# Cytochrome oxidase biogenesis protein (PP_2379) in Pseudomonas putida [Q88KB1]

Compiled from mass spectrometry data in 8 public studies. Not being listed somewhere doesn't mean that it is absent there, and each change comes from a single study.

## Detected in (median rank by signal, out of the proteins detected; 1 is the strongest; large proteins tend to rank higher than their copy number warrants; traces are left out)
cultured cells  no. 1400 of 2300 (4 studies, 1100 to 1600)

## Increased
engineered Pseudomonas putida KT2440 strain grown in M9 minimal medium; L-malate added to D-alanine vs D-alanine alone: 6.8× (n=3)
Pseudomonas putida KT2440 wild-type strain cultures; glucose with acetate vs glucose alone: 1.9× (n=3)
cells of engineered Pseudomonas putida KT2440 strains; evolved strain LSM1 vs parental strain JE3692, both in glucose minimal medium: 4.3× (n=4)
cells of engineered Pseudomonas putida KT2440 strains; high sugar mixture vs glucose minimal medium, evolved strain LSM1: 2.3× (n=4)
Pseudomonas putida KT2440 isoprenol-producing CRISPRi strains; CRISPRi of PP_0812, PP_4189 vs control strain: 3.5× (n=3)
Pseudomonas putida KT2440 CRISPRi strains engineered for isoprenol production; CRISPRi PP_0368+PP_0751+PP_0812+PP_0815 vs control strain: quantified only in 0368+0751+0812+0815 (n=3)
Pseudomonas putida KT2440 CRISPRi strains engineered for isoprenol production; CRISPRi PP_0368+PP_0751+PP_0812 vs control strain: quantified only in 0368+0751+0812 (n=3)
Pseudomonas putida KT2440 CRISPRi strains engineered for isoprenol production; CRISPRi PP_0368+PP_0751+PP_0813 vs control strain: quantified only in 0368+0751+0813 (n=3)
Pseudomonas putida KT2440 CRISPRi strains engineered for isoprenol production; CRISPRi PP_0368+PP_0812+PP_0813+PP_0815 vs control strain: quantified only in 0368+0812+0813+0815 (n=3); this study has 9 more such comparisons
Pseudomonas putida KT2440 cells; 50 uM PQQ vs DMSO, start-phase culture: 1.8× (n=4)
rhamnolipid-producing Pseudomonas putida JAG1 (KT2440 derivative) cells grown in M9 mineral medium; acetate vs glucose as sole carbon source: 1.5× (n=5)

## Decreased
engineered Pseudomonas putida KT2440 strain grown in M9 minimal medium; p-coumarate added to D-alanine and L-malate vs D-alanine and L-malate alone: 1.7× (n=3)
Pseudomonas putida KT2440 strain HGL0496 cultured in M9 glucose medium; isoprenol vs no isoprenol: 1.7× (n=3)
Pseudomonas putida KT2440 strain HGL0500 cultured in M9 glucose medium; isoprenol vs no isoprenol: 1.8× (n=3)
Pseudomonas putida KT2440 strain HGL0638 cultured in M9 glucose medium; isoprenol vs no isoprenol: 3.2× (n=3)
Pseudomonas putida KT2440 strain HGL0640 cultured in M9 glucose medium; isoprenol vs no isoprenol: 8.9× (n=3)